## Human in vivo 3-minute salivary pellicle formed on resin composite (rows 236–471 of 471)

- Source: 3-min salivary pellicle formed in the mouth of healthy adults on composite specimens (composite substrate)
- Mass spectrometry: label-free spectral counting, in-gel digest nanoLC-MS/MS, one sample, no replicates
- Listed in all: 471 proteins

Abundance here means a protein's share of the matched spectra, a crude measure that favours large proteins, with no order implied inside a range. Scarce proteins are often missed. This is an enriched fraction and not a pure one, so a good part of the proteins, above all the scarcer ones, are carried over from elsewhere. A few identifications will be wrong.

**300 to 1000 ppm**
ABLIM1: annotated in: cytoplasm and cytoskeleton; ACAT2: annotated in: cytoplasm and cytosol; AHCY: annotated in: cytoplasm and melanosome; AHSG: annotated in: secreted; ALAD: annotated in: cytoplasm and cytosol; ALDH9A1: annotated in: cytoplasm and cytosol; ANP32B: annotated in: nucleus and cytoplasm; APOA4: annotated in: secreted; APOC3: annotated in: secreted; ARF6: annotated in: cytoplasm and cytosol; ARPC1B: annotated in: cytoplasm and cytoskeleton; ARPC5: annotated in: cytoplasm and cytoskeleton; ATP6V1A: annotated in: cytoplasm and cytosol; ATP6V1B2: annotated in: apical cell membrane and melanosome; B2M: annotated in: secreted and cell surface; BIN2: annotated in: cytoplasm and cell projection; BLMH: annotated in: cytoplasm and cytoplasmic granule; BLVRB: annotated in: cytoplasm; BPI: annotated in: secreted and cytoplasmic granule membrane; BPIFA1: annotated in: secreted; BPIFB2: annotated in: secreted; BTF3: annotated in: cytoplasm and nucleus; C8A: annotated in: secreted and target cell membrane; CAPN2: annotated in: cytoplasm and cell membrane; CAPZB: annotated in: cytoplasm and cytoskeleton.
CBR1: annotated in: cytoplasm; CBR3: annotated in: cytoplasm; CCL28: annotated in: secreted; CD59: annotated in: cell membrane and secreted; CDA; CDH1: annotated in: cell junction and adherens junction; CLU: annotated in: secreted and cytoplasm; CPNE3: annotated in: nucleus and cytoplasm; CSTA: annotated in: cytoplasm; CTSH: annotated in: lysosome; CXCL5: annotated in: secreted; DAZAP1: annotated in: cytoplasm and nucleus; DBNL: annotated in: cytoplasm and cytoskeleton; DDX39B: annotated in: nucleus and cytoplasm; DNAJB1: annotated in: cytoplasm and nucleus; DNAJC3: annotated in: endoplasmic reticulum; DSC3: annotated in: cell membrane and cell junction; ECHS1: annotated in: mitochondrion; ECM1: annotated in: secreted and extracellular space; EEF1G; EIF4A1/EIF4A2: annotated in: cytoplasm and perinuclear region; ENO1: annotated in: cytoplasm and cell membrane; ERP29: annotated in: endoplasmic reticulum and melanosome; ETF1: annotated in: cytoplasm; FAM25A/FAM25C/FAM25G.
FAM3D: annotated in: secreted; FKBP1A: annotated in: cytoplasm and cytosol; FLG: annotated in: cytoplasmic granule; FOLR1: annotated in: cell membrane and apical cell membrane; GBP6: annotated in: cytoplasmic vesicle; GC: annotated in: secreted; GDI2: annotated in: cytoplasm and membrane; GGCT; GLG1: annotated in: Golgi and cytoplasm; GLRX: annotated in: cytoplasm; GMFG; GPX3: annotated in: secreted; GRB2: annotated in: nucleus and cytoplasm; GSDMA: annotated in: cytoplasm and perinuclear region; H2BC3/H2BC4/H2BC5/…: annotated in: nucleus and chromosome; H3C1: annotated in: nucleus and chromosome; HARS; HBA1; HNRNPA1L2/HNRNPA1: annotated in: nucleus and cytoplasm; HNRNPK: annotated in: cytoplasm and nucleus; HPX: annotated in: secreted; HSP90AB1: annotated in: cytoplasm and melanosome; HSPA8: annotated in: cytoplasm and melanosome; IDH1: annotated in: cytoplasm and cytosol; IGHV3-23/IGHV3-30/IGHV3-35: annotated in: secreted and cell membrane.
IGKV3-20: annotated in: secreted and cell membrane; IL36A: annotated in: cytoplasm and secreted; IST1: annotated in: cytoplasmic vesicle and cytoplasm; ITGBL1: annotated in: secreted; ITIH2: annotated in: secreted; IVL: annotated in: cytoplasm; JCHAIN: annotated in: secreted; KHSRP: annotated in: nucleus and cytoplasm; KIAA0319L: annotated in: cytoplasmic granule membrane and Golgi; KRT19; KRT3; KRT6C; KRT82; KRTAP13-2; KRTAP13-4; KRTAP3-1; LASP1: annotated in: cytoplasm and cell cortex; LGALS1: annotated in: secreted and extracellular space; LY6D: annotated in: cell membrane; MAMDC2: annotated in: secreted and extracellular space; MTPN: annotated in: cytoplasm and nucleus; MYO1F; NACA: annotated in: cytoplasm and nucleus; NCF4: annotated in: cytoplasm and cytosol; NHERF1: annotated in: cytoplasm and apical cell membrane.
NPEPPS: annotated in: cytoplasm and cytosol; NUCB2: annotated in: Golgi and membrane; ORM1: annotated in: secreted; Immunoglobulin alpha-2 heavy chain (P0DOX2): annotated in: secreted and cell membrane; PABPC1: annotated in: cytoplasm and stress granule; PADI1: annotated in: cytoplasm; PADI2: annotated in: cytoplasm; PAFAH1B2: annotated in: cytoplasm; PCBP2: annotated in: nucleus and cytoplasm; PCMT1: annotated in: cytoplasm and cytosol; PDCD6: annotated in: endoplasmic reticulum and cytoplasmic vesicle; PEA15: annotated in: cytoplasm; PGAM1/PGAM2; PGLYRP1: annotated in: secreted and cytoplasmic granule; PLG: annotated in: secreted; PLOD1: annotated in: rough endoplasmic reticulum membrane; PLTP: annotated in: secreted and nucleus; PPA1: annotated in: cytoplasm; PPL: annotated in: cell junction and desmosome; PRDX4: annotated in: cytoplasm and endoplasmic reticulum; PSMB1: annotated in: cytoplasm and nucleus; PSME1; RAB7A: annotated in: cytoplasmic vesicle and phagosome membrane; RALA: annotated in: cell membrane and cleavage furrow; RETN: annotated in: secreted.
RHOG: annotated in: cell membrane; RNH1: annotated in: cytoplasm and nucleus; RPS10: annotated in: cytoplasm and nucleus; RPS12: annotated in: cytoplasm and nucleus; RPS21: annotated in: cytoplasm and cytosol; S100A14: annotated in: cytoplasm; S100A6: annotated in: nucleus and cytoplasm; S100A7: annotated in: cytoplasm and secreted; S100P: annotated in: nucleus and cytoplasm; SAA1: annotated in: secreted; SCGB3A1: annotated in: secreted; SCP2; SERPINB13: annotated in: cytoplasm; SFRP1: annotated in: secreted; SNRPA: annotated in: nucleus; SORD: annotated in: mitochondrion and cell projection; SPRR1A: annotated in: cytoplasm; SRI: annotated in: cytoplasm and sarcoplasmic reticulum membrane; SRSF3: annotated in: nucleus and cytoplasm; ST13/ST13P4: annotated in: cytoplasm; SULT2B1: annotated in: cytoplasm and cytosol; TF: annotated in: secreted; TIMP1: annotated in: secreted; TMPRSS11B: annotated in: cell membrane; TNFAIP8: annotated in: cytoplasm.
TOLLIP: annotated in: cytoplasm and endosome; TPD52L2; TPI1: annotated in: cytoplasm; TPM2: annotated in: cytoplasm and cytoskeleton; TPM4: annotated in: cytoplasm and cytoskeleton; TPPP3: annotated in: cytoplasm and cytoskeleton; TUBB: annotated in: cytoplasm and cytoskeleton; UBA1: annotated in: cytoplasm and mitochondrion; UBA52/RPS27A/UBB/…: annotated in: cytoplasm and nucleus; UBE2L3: annotated in: nucleus and cytoplasm; VCL: annotated in: cell membrane and cell junction; VSNL1; VTN: annotated in: secreted and extracellular space; XP32; YWHAG: annotated in: cytoplasm and cytosol; YWHAH; YWHAQ: annotated in: cytoplasm; ZYX: annotated in: cytoplasm and cytoskeleton.

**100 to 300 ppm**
ACP1: annotated in: cytoplasm; AK1: annotated in: cytoplasm; ALDOC; ANXA11: annotated in: cytoplasm and melanosome; ANXA6: annotated in: cytoplasm and melanosome; APOB: annotated in: cytoplasm and secreted; ARF1/ARF3: annotated in: Golgi and synapse; ASAH1: annotated in: lysosome and secreted; CAB39: annotated in: cytoplasm; CDSN: annotated in: secreted; CLCA4: annotated in: cell membrane and apical cell membrane; CTSS: annotated in: lysosome and secreted; DAG1: annotated in: secreted and extracellular space; EIF1B/EIF1; EIF3L: annotated in: cytoplasm; ENDOU: annotated in: secreted; ESD: annotated in: cytoplasm and cytoplasmic vesicle; EVPL: annotated in: cell junction and desmosome; FAM129B; FAM49B; FKBP3: annotated in: nucleus.
FMOD: annotated in: secreted and extracellular space; GLTP: annotated in: cytoplasm; GMFB; GYG1: annotated in: cytoplasm and nucleus; H2AC18/H2AC20: annotated in: nucleus and chromosome; HCLS1: annotated in: membrane and cytoplasm; HEBP1: annotated in: cytoplasm; HINT1: annotated in: cytoplasm and nucleus; HNRNPA3: annotated in: nucleus; HP: annotated in: secreted; IGHG3: annotated in: secreted and cell membrane; IGHV3-9/IGHV3-43D: annotated in: secreted and cell membrane; KLK11: annotated in: secreted and Golgi; KLK14: annotated in: secreted and extracellular space; KRT15; KRT23; KRT32; KRT6B; KRT83; LCN1: annotated in: secreted; LYPLA1: annotated in: cytoplasm and cell membrane.
MAPK1: annotated in: cytoplasm and cytoskeleton; MMP7: annotated in: secreted and extracellular space; MMP8: annotated in: cytoplasmic granule and secreted; NAMPT: annotated in: nucleus and cytoplasm; NAPA: annotated in: cell membrane; NME2: annotated in: cytoplasm and cell projection; Immunoglobulin kappa light chain (P0DOX7): annotated in: secreted and cell membrane; PLBD1: annotated in: lysosome; RAB27A: annotated in: membrane and melanosome; RO60: annotated in: cytoplasm; RPL10A: annotated in: cytoplasm; RPL22: annotated in: cytoplasm; RPS25: annotated in: cytoplasm; S100A2; SERPINB10: annotated in: nucleus and cytoplasm; SERPINB4: annotated in: cytoplasm; SERPINB6: annotated in: cytoplasm; SERPIND1; SPINK5: annotated in: secreted; STK4: annotated in: cytoplasm and nucleus; SYNCRIP: annotated in: cytoplasm and microsome.
TCN1: annotated in: secreted; TMPRSS11D: annotated in: cell membrane and secreted; TUBA4A: annotated in: cytoplasm and cytoskeleton; TXNDC17: annotated in: cytoplasm; VPS4B: annotated in: late endosome membrane.